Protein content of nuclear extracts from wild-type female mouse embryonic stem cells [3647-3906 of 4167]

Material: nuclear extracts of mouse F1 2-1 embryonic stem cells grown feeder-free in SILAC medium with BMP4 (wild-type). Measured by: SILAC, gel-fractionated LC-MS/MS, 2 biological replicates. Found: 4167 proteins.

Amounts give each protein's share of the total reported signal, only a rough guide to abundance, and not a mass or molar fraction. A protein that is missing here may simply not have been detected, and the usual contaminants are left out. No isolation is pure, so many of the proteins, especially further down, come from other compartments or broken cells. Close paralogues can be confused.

| gene name | protein name | amount (ppm) | seen in |
| --- | --- | --- | --- |
| Capn1 | Calpain-1 catalytic subunit | 1.4 | 2/2 |
| Acp5 | Tartrate-resistant acid phosphatase type 5 | 1.4 | 2/2 |
| Dolpp1 | Dolichyldiphosphatase 1 | 1.4 | 1/2 |
| Spindoc | Spindlin interactor and repressor of chromatin-binding protein | 1.4 | 2/2 |
| Pttg1 | Securin | 1.4 | 2/2 |
| Ndor1 | NADPH-dependent diflavin oxidoreductase 1 | 1.4 | 1/2 |
| Cdca7l | Cell division cycle-associated 7-like protein | 1.4 | 2/2 |
| Nt5dc1 | 5'-nucleotidase domain-containing protein 1 | 1.4 | 2/2 |
| Fibp | Acidic fibroblast growth factor intracellular-binding protein | 1.4 | 2/2 |
| Eif1b | Eukaryotic translation initiation factor 1b | 1.4 | 1/2 |
| Atg101 | Autophagy-related protein 101 | 1.4 | 2/2 |
| Mrpl13 | Large ribosomal subunit protein uL13m | 1.4 | 2/2 |
| Nipsnap2 | Protein NipSnap homolog 2 | 1.4 | 1/2 |
| Dmrtc1c2 | DMRT-like family C1c2 | 1.4 | 2/2 |
| Fah | Fumarylacetoacetase | 1.4 | 2/2 |
| Efr3a | Protein EFR3 homolog A | 1.4 | 2/2 |
| Eif4ebp2 | Eukaryotic translation initiation factor 4E-binding protein 2 | 1.4 | 2/2 |
| Padi4/Padi3 | Protein-arginine deiminase type-4 | 1.4 | 1/2 |
| U2af1l4 | Splicing factor U2AF 26 kDa subunit | 1.4 | 1/2 |
| Engase | Cytosolic endo-beta-N-acetylglucosaminidase | 1.4 | 1/2 |
| Kansl1 | KAT8 regulatory NSL complex subunit 1 | 1.4 | 1/2 |
| Fbp2 | Fructose-1,6-bisphosphatase isozyme 2 | 1.4 | 2/2 |
| S100a13 | Protein S100-A13 | 1.3 | 2/2 |
| Mcf2 | Mcf.2 transforming sequence | 1.3 | 2/2 |
| Sirt5 | NAD-dependent protein deacylase sirtuin-5, mitochondrial | 1.3 | 1/2 |
| Mms22l | Protein MMS22-like | 1.3 | 2/2 |
| Msh3 | DNA mismatch repair protein Msh3 | 1.3 | 1/2 |
| Stk25 | Serine/threonine-protein kinase 25 | 1.3 | 2/2 |
| Ttk | Dual specificity protein kinase TTK | 1.3 | 2/2 |
| Cog3 | Conserved oligomeric Golgi complex subunit 3 | 1.3 | 2/2 |
| Cenpx | Centromere protein X | 1.3 | 2/2 |
| Isca1 | Iron-sulfur cluster assembly 1 homolog, mitochondrial | 1.3 | 1/2 |
| Thbs1 | Thrombospondin-1 | 1.3 | 2/2 |
| Vipas39 | Spermatogenesis-defective protein 39 homolog | 1.3 | 2/2 |
| Dmtn | Dematin | 1.3 | 2/2 |
| Slc4a1ap | Solute carrier family 4 (anion exchanger), member 1, adaptor protein | 1.3 | 1/2 |
| 2900026A02Rik | RIKEN cDNA 2900026A02 gene | 1.3 | 2/2 |
| Serpinb1a | Leukocyte elastase inhibitor A | 1.3 | 2/2 |
| Hus1 | Checkpoint protein HUS1 | 1.3 | 2/2 |
| Nomo1 | BOS complex subunit NOMO1 | 1.3 | 2/2 |
| Cpped1 | Serine/threonine-protein phosphatase CPPED1 | 1.3 | 2/2 |
| Zbtb43 | Zinc finger and BTB domain-containing protein 43 | 1.3 | 2/2 |
| Atp13a1 | Endoplasmic reticulum transmembrane helix translocase | 1.3 | 2/2 |
| Ydjc | Carbohydrate deacetylase | 1.3 | 2/2 |
| Ube2b | Ubiquitin-conjugating enzyme E2 B | 1.3 | 2/2 |
| As3mt | Arsenite methyltransferase | 1.3 | 2/2 |
| Eef2kmt | Protein-lysine N-methyltransferase EEF2KMT | 1.3 | 2/2 |
| Paip1 | Polyadenylate-binding protein-interacting protein 1 | 1.3 | 2/2 |
| Chtf8 | Chromosome transmission fidelity protein 8 homolog | 1.3 | 1/2 |
| Ppp2r2d | Serine/threonine-protein phosphatase 2A 55 kDa regulatory subunit B delta isoform | 1.3 | 2/2 |
| Proser1 | Proline and serine-rich protein 1 | 1.3 | 2/2 |
| Snx9 | Sorting nexin-9 | 1.3 | 2/2 |
| Ca13 | Carbonic anhydrase 13 | 1.3 | 1/2 |
| Znf296 | Zinc finger protein 296 | 1.3 | 2/2 |
| Smarcc2 | SWI/SNF complex subunit SMARCC2 | 1.3 | 1/2 |
| Mpp7 | MAGUK p55 subfamily member 7 | 1.3 | 2/2 |
| Gnas | Guanine nucleotide-binding protein G(s) subunit alpha isoforms short | 1.3 | 2/2 |
| Exoc3 | Exocyst complex component 3 | 1.3 | 1/2 |
| Commd1 | COMM domain-containing protein 1 | 1.3 | 1/2 |
| Anxa1 | Annexin A1 | 1.3 | 1/2 |
| Kbtbd8 | Kelch repeat and BTB domain-containing protein 8 | 1.3 | 1/2 |
| Ptpn11 | Tyrosine-protein phosphatase non-receptor type 11 | 1.2 | 2/2 |
| Tmem230 | Transmembrane protein 230 | 1.2 | 2/2 |
| Rnf31 | E3 ubiquitin-protein ligase RNF31 | 1.2 | 2/2 |
| Aldh1l1 | Cytosolic 10-formyltetrahydrofolate dehydrogenase | 1.2 | 2/2 |
| Pex5 | Peroxisomal targeting signal 1 receptor | 1.2 | 2/2 |
| Taf8 | Transcription initiation factor TFIID subunit 8 | 1.2 | 1/2 |
| Ate1 | Arginyl-tRNA--protein transferase 1 | 1.2 | 1/2 |
| Ubac1 | Ubiquitin-associated domain-containing protein 1 | 1.2 | 2/2 |
| Fnbp1 | Formin-binding protein 1 | 1.2 | 2/2 |
| Gga1 | ADP-ribosylation factor-binding protein GGA1 | 1.2 | 2/2 |
| Znf516 | Zinc finger protein 516 | 1.2 | 1/2 |
| Rwdd4 | RWD domain-containing protein 4 | 1.2 | 1/2 |
| Cep97 | Centrosomal protein of 97 kDa | 1.2 | 2/2 |
| Mcrip2 | MAPK regulated corepressor interacting protein 2 | 1.2 | 2/2 |
| Polr3c | DNA-directed RNA polymerase III subunit RPC3 | 1.2 | 2/2 |
| Rabl6 | Rab-like protein 6 | 1.2 | 2/2 |
| Mtmr9 | Myotubularin-related protein 9 | 1.2 | 1/2 |
| Resf1 | Retroelement silencing factor 1 | 1.2 | 2/2 |
| Iqcb1 | IQ calmodulin-binding motif-containing protein 1 | 1.2 | 2/2 |
| Dck | Deoxycytidine kinase | 1.2 | 2/2 |
| Scfd1 | Sec1 family domain-containing protein 1 | 1.2 | 1/2 |
| Ccnc | Cyclin-C | 1.2 | 2/2 |
| Riok1 | Serine/threonine-protein kinase RIO1 | 1.2 | 2/2 |
| Ndufa8 | NADH dehydrogenase [ubiquinone] 1 alpha subcomplex subunit 8 | 1.2 | 2/2 |
| Atp6v0d1 | V-type proton ATPase subunit d 1 | 1.2 | 1/2 |
| Patl1 | Protein PAT1 homolog 1 | 1.2 | 1/2 |
| Ciao2a | Cytosolic iron-sulfur assembly component 2A | 1.2 | 2/2 |
| Polr3f | DNA-directed RNA polymerase III subunit RPC6 | 1.2 | 2/2 |
| Ergic1 | Endoplasmic reticulum-Golgi intermediate compartment protein 1 | 1.2 | 1/2 |
| Vma22 | Vacuolar ATPase assembly protein VMA22 | 1.2 | 1/2 |
| Uqcrc2 | Cytochrome b-c1 complex subunit 2, mitochondrial | 1.2 | 2/2 |
| Fhod1 | FH1/FH2 domain-containing protein 1 | 1.2 | 2/2 |
| Mipep | Mitochondrial intermediate peptidase | 1.2 | 2/2 |
| Dync2li1 | Cytoplasmic dynein 2 light intermediate chain 1 | 1.2 | 2/2 |
| Cog6 | Conserved oligomeric Golgi complex subunit 6 | 1.2 | 1/2 |
| Zmynd8 | Zinc finger, MYND-type containing 8 | 1.2 | 2/2 |
| Med18 | Mediator of RNA polymerase II transcription subunit 18 | 1.2 | 2/2 |
| Htatip2 | Protein HTATIP2 | 1.2 | 2/2 |
| Plcb4 | Phosphoinositide phospholipase C | 1.2 | 2/2 |
| Numb | Protein numb homolog | 1.2 | 2/2 |
| Bphl | Serine hydrolase BPHL | 1.2 | 2/2 |
| Ap1s1 | AP-1 complex subunit sigma-1A | 1.2 | 1/2 |
| Nadk2 | NAD kinase 2, mitochondrial | 1.2 | 2/2 |
| Srpk2 | SRSF protein kinase 2 | 1.2 | 1/2 |
| Prkacb | cAMP-dependent protein kinase catalytic subunit beta | 1.2 | 2/2 |
| Cisd1 | CDGSH iron-sulfur domain-containing protein 1 | 1.2 | 2/2 |
| Lims1/Lims2 | LIM and senescent cell antigen-like-containing domain protein 1 | 1.2 | 2/2 |
| Rap2c | Ras-related protein Rap-2c | 1.2 | 2/2 |
| Ncam1 | Neural cell adhesion molecule 1 | 1.2 | 2/2 |
| Skp2 | S-phase kinase-associated protein 2 | 1.1 | 2/2 |
| Gmds | GDP-mannose 4,6 dehydratase | 1.1 | 2/2 |
| Lad1 | Ladinin-1 | 1.1 | 1/2 |
| Ambra1 | Activating molecule in BECN1-regulated autophagy protein 1 | 1.1 | 2/2 |
| Glipr2 | Golgi-associated plant pathogenesis-related protein 1 | 1.1 | 2/2 |
| Dnajc24 | DnaJ homolog subfamily C member 24 | 1.1 | 2/2 |
| Man2b1 | Lysosomal alpha-mannosidase | 1.1 | 2/2 |
| Hemk2 | Methyltransferase HEMK2 | 1.1 | 1/2 |
| Yju2 | Splicing factor YJU2 | 1.1 | 1/2 |
| Sos1 | Son of sevenless homolog 1 | 1.1 | 2/2 |
| Polr2f | DNA-directed RNA polymerases I, II, and III subunit RPABC2 | 1.1 | 2/2 |
| Ccdc86 | Coiled-coil domain-containing protein 86 | 1.1 | 2/2 |
| Sqstm1 | Sequestosome-1 | 1.1 | 2/2 |
| Tsen15 | tRNA-splicing endonuclease subunit Sen15 | 1.1 | 2/2 |
| Pgm2l1 | Glucose 1,6-bisphosphate synthase | 1.1 | 2/2 |
| Rab23 | Ras-related protein Rab-23 | 1.1 | 1/2 |
| Fam32a | Protein FAM32A | 1.1 | 1/2 |
| Deptor | DEP domain-containing mTOR-interacting protein | 1.1 | 2/2 |
| Eloa | Elongin-A | 1.1 | 2/2 |
| Slc25a11 | Mitochondrial 2-oxoglutarate/malate carrier protein | 1.1 | 1/2 |
| Ahsa2 | Activator of 90 kDa heat shock protein ATPase homolog 2 | 1.1 | 2/2 |
| Itpka | Inositol-trisphosphate 3-kinase A | 1.1 | 2/2 |
| Aim2 | Interferon-inducible protein AIM2 | 1.1 | 1/2 |
| Bicral | BRD4-interacting chromatin-remodeling complex-associated protein-like | 1.1 | 1/2 |
| Ndufa6 | NADH dehydrogenase [ubiquinone] 1 alpha subcomplex subunit 6 | 1.1 | 2/2 |
| Usp8 | Ubiquitin carboxyl-terminal hydrolase 8 | 1.1 | 2/2 |
| Gpn1 | GPN-loop GTPase 1 | 1.1 | 1/2 |
| Rprd1a | Regulation of nuclear pre-mRNA domain-containing protein 1A | 1.1 | 2/2 |
| Mtres1 | Mitochondrial transcription rescue factor 1 | 1.1 | 1/2 |
| Fat1 | FAT atypical cadherin 1 | 1.1 | 2/2 |
| Ptrhd1 | Putative peptidyl-tRNA hydrolase PTRHD1 | 1.1 | 1/2 |
| Dnajc6 | Auxilin | 1.1 | 2/2 |
| FAM120A | Constitutive coactivator of PPAR-gamma-like protein 1 | 1.1 | 2/2 |
| Ttc9c | Tetratricopeptide repeat protein 9C | 1.1 | 1/2 |
| Mroh1 | Maestro heat-like repeat-containing protein family member 1 | 1.1 | 2/2 |
| Uaca | Uveal autoantigen with coiled-coil domains and ankyrin repeats | 1.1 | 2/2 |
| Tom1 | Target of Myb1 membrane trafficking protein | 1.1 | 1/2 |
| Brcc3 | Lys-63-specific deubiquitinase BRCC36 | 1.1 | 1/2 |
| Vps52 | Vacuolar protein sorting-associated protein 52 homolog | 1.1 | 2/2 |
| Trmt11 | tRNA (guanine(10)-N(2))-methyltransferase TRMT11 | 1.1 | 1/2 |
| Sars2 | Serine--tRNA ligase, mitochondrial | 1 | 2/2 |
| Inip | SOSS complex subunit C | 1 | 2/2 |
| Cnn2 | Calponin-2 | 1 | 1/2 |
| Mettl14 | N(6)-adenosine-methyltransferase non-catalytic subunit METTL14 | 1 | 2/2 |
| Acd | Adrenocortical dysplasia protein | 1 | 2/2 |
| Epcam | Epithelial cell adhesion molecule | 1 | 1/2 |
| Cmc1 | COX assembly mitochondrial protein homolog | 1 | 2/2 |
| Anapc15 | Anaphase-promoting complex subunit 15 | 1 | 1/2 |
| Fam91a1 | Protein FAM91A1 | 1 | 1/2 |
| Zfyve26 | Zinc finger FYVE domain-containing protein 26 | 1 | 2/2 |
| Uck1 | Uridine-cytidine kinase 1 | 1 | 2/2 |
| Tlk2 | Serine/threonine-protein kinase tousled-like 2 | 1 | 2/2 |
| Rb1cc1 | RB1-inducible coiled-coil protein 1 | 1 | 2/2 |
| Rab4b | Ras-related protein Rab-4B | 1 | 1/2 |
| Mrpl10 | Large ribosomal subunit protein uL10m | 1 | 1/2 |
| Nbeal2 | Neurobeachin-like protein 2 | 1 | 2/2 |
| Hook1 | Protein Hook homolog 1 | 1 | 2/2 |
| Arhgap17 | Rho GTPase-activating protein 17 | 1 | 2/2 |
| Ndufaf3 | NADH dehydrogenase [ubiquinone] 1 alpha subcomplex assembly factor 3 | 1 | 1/2 |
| Gpatch4 | G patch domain-containing protein 4 | 0.99 | 2/2 |
| Arid3a | AT-rich interactive domain-containing protein 3A | 0.99 | 2/2 |
| Fam185a | Protein FAM185A | 0.99 | 1/2 |
| Manba | Beta-mannosidase | 0.99 | 1/2 |
| Rere | Arginine-glutamic acid dipeptide repeats protein | 0.98 | 1/2 |
| Acadvl | Very long-chain specific acyl-CoA dehydrogenase, mitochondrial | 0.98 | 2/2 |
| Gna13 | Guanine nucleotide-binding protein subunit alpha-13 | 0.97 | 1/2 |
| Kmt2a | Histone-lysine N-methyltransferase 2A | 0.97 | 2/2 |
| Ndufs3 | NADH dehydrogenase [ubiquinone] iron-sulfur protein 3, mitochondrial | 0.97 | 2/2 |
| Cog7 | Conserved oligomeric Golgi complex subunit 7 | 0.97 | 2/2 |
| Zc3hav1l | Zinc finger CCCH-type antiviral protein 1-like | 0.97 | 2/2 |
| Ift25 | Intraflagellar transport protein 25 homolog | 0.97 | 2/2 |
| Ube2g2 | Ubiquitin-conjugating enzyme E2 G2 | 0.96 | 1/2 |
| Ccdc22 | Coiled-coil domain-containing protein 22 | 0.96 | 1/2 |
| Cdc45 | Cell division control protein 45 homolog | 0.96 | 2/2 |
| Pfn2 | Profilin-2 | 0.96 | 2/2 |
| Smg5 | Nonsense-mediated mRNA decay factor SMG5 | 0.96 | 1/2 |
| Rpl37 | Large ribosomal subunit protein eL37 | 0.95 | 2/2 |
| Cdipt | CDP-diacylglycerol--inositol 3-phosphatidyltransferase | 0.95 | 2/2 |
| Pam16 | Mitochondrial import inner membrane translocase subunit TIM16 | 0.95 | 2/2 |
| Haus7 | HAUS augmin-like complex subunit 7 | 0.95 | 2/2 |
| Timm50 | Mitochondrial import inner membrane translocase subunit TIM50 | 0.94 | 1/2 |
| Oxnad1 | Oxidoreductase NAD-binding domain-containing protein 1 | 0.94 | 2/2 |
| Trit1 | tRNA dimethylallyltransferase | 0.93 | 1/2 |
| Ap3s2 | AP-3 complex subunit sigma-2 | 0.92 | 2/2 |
| Naa30 | N-alpha-acetyltransferase 30 | 0.92 | 2/2 |
| Lztr1 | Leucine-zipper-like transcriptional regulator 1 | 0.91 | 1/2 |
| Dars2 | Aspartate--tRNA ligase, mitochondrial | 0.9 | 2/2 |
| Pan2 | PAN2-PAN3 deadenylation complex catalytic subunit Pan2 | 0.9 | 2/2 |
| Ptov1 | Prostate tumor-overexpressed gene 1 protein homolog | 0.9 | 1/2 |
| Lrp1 | Prolow-density lipoprotein receptor-related protein 1 | 0.9 | 1/2 |
| Taok1 | Serine/threonine-protein kinase TAO1 | 0.9 | 2/2 |
| Grtp1 | Growth hormone-regulated TBC protein 1 | 0.9 | 1/2 |
| Tent4b | Terminal nucleotidyltransferase 4B | 0.89 | 2/2 |
| Auh | Methylglutaconyl-CoA hydratase, mitochondrial | 0.88 | 2/2 |
| Csk | Tyrosine-protein kinase CSK | 0.87 | 2/2 |
| Itch | E3 ubiquitin-protein ligase Itchy | 0.87 | 2/2 |
| Msi1 | RNA-binding protein Musashi homolog 1 | 0.87 | 1/2 |
| Dnmt3a | DNA (cytosine-5)-methyltransferase 3A | 0.87 | 2/2 |
| Pik3cb | Phosphatidylinositol 4,5-bisphosphate 3-kinase catalytic subunit beta isoform | 0.86 | 2/2 |
| Snx27 | Sorting nexin-27 | 0.86 | 1/2 |
| Ptprk | Receptor-type tyrosine-protein phosphatase kappa | 0.86 | 2/2 |
| Wbp4 | WW domain-binding protein 4 | 0.86 | 1/2 |
| Mrpl53 | Large ribosomal subunit protein mL53 | 0.85 | 2/2 |
| Dip2b | Disco-interacting protein 2 homolog B | 0.85 | 2/2 |
| Acsl1 | Long-chain-fatty-acid--CoA ligase 1 | 0.85 | 1/2 |
| Syngr2 | Synaptogyrin-2 | 0.85 | 2/2 |
| Thnsl2 | Threonine synthase-like 2 | 0.84 | 2/2 |
| Kif20a | Kinesin-like protein KIF20A | 0.84 | 1/2 |
| Ahcyl2 | Putative adenosylhomocysteinase 3 | 0.84 | 2/2 |
| Sil1 | Nucleotide exchange factor SIL1 | 0.83 | 1/2 |
| Chd6 | Chromodomain-helicase-DNA-binding protein 6 | 0.83 | 2/2 |
| Myadm | Myeloid-associated differentiation marker | 0.83 | 2/2 |
| Atg4b | Cysteine protease ATG4B | 0.82 | 1/2 |
| Utp23 | rRNA-processing protein UTP23 homolog | 0.82 | 2/2 |
| Ptms | Parathymosin | 0.82 | 2/2 |
| Dus2 | tRNA-dihydrouridine(20) synthase [NAD(P)+]-like | 0.82 | 1/2 |
| Actr8 | Actin-related protein 8 | 0.82 | 1/2 |
| Gusb | Beta-glucuronidase | 0.81 | 1/2 |
| Cep43/Tagap1 | Centrosomal protein 43 | 0.8 | 2/2 |
| Npat | Protein NPAT | 0.8 | 2/2 |
| Kif1a | Kinesin-like protein KIF1A | 0.8 | 2/2 |
| Vars2 | Valine--tRNA ligase, mitochondrial | 0.79 | 2/2 |
| Mrps25 | Small ribosomal subunit protein mS25 | 0.79 | 1/2 |
| Topors | E3 ubiquitin-protein ligase Topors | 0.78 | 2/2 |
| Heatr6 | HEAT repeat-containing protein 6 | 0.78 | 2/2 |
| Med6 | Mediator of RNA polymerase II transcription subunit 6 | 0.78 | 1/2 |
| Kdm2a | Lysine-specific demethylase 2A | 0.78 | 1/2 |
| Slc44a1 | Choline transporter-like protein 1 | 0.77 | 2/2 |
| Khdc4 | KH homology domain-containing protein 4 | 0.77 | 2/2 |
| Rlim | E3 ubiquitin-protein ligase RLIM | 0.77 | 2/2 |
| Pecam1 | Platelet endothelial cell adhesion molecule | 0.76 | 1/2 |
| Terf2 | Telomeric repeat-binding factor 2 | 0.76 | 1/2 |
| Cenpo | Centromere protein O | 0.75 | 2/2 |
| Ndufb5 | NADH dehydrogenase [ubiquinone] 1 beta subcomplex subunit 5, mitochondrial | 0.75 | 1/2 |
| Dhx57 | Putative ATP-dependent RNA helicase DHX57 | 0.75 | 2/2 |
| Cep192 | Centrosomal protein 192 | 0.75 | 1/2 |
| Emc2 | ER membrane protein complex subunit 2 | 0.74 | 2/2 |
| Ccnq | Cyclin-Q | 0.74 | 1/2 |
| Ube2f | NEDD8-conjugating enzyme UBE2F | 0.74 | 1/2 |
| Ermp1 | Endoplasmic reticulum metallopeptidase 1 | 0.73 | 1/2 |
| Gpatch1 | G patch domain-containing protein 1 | 0.73 | 2/2 |
| Col6a3 | Collagen, type VI, alpha 3 | 0.73 | 1/2 |
| Phka1 | Phosphorylase b kinase regulatory subunit alpha, skeletal muscle isoform | 0.73 | 2/2 |
| Khdc3 | KH domain-containing protein 3 | 0.72 | 2/2 |
| Coq7 | NADPH-dependent 3-demethoxyubiquinone 3-hydroxylase, mitochondrial | 0.72 | 1/2 |
| Arvcf | Splicing regulator ARVCF | 0.72 | 2/2 |
| H2bc1 | Histone H2B type 1-A | 0.71 | 1/2 |
| Arid1b | AT-rich interactive domain-containing protein 1B | 0.71 | 1/2 |
| Ranbp17 | Ran-binding protein 17 | 0.71 | 2/2 |
| Esyt1 | Extended synaptotagmin-1 | 0.71 | 2/2 |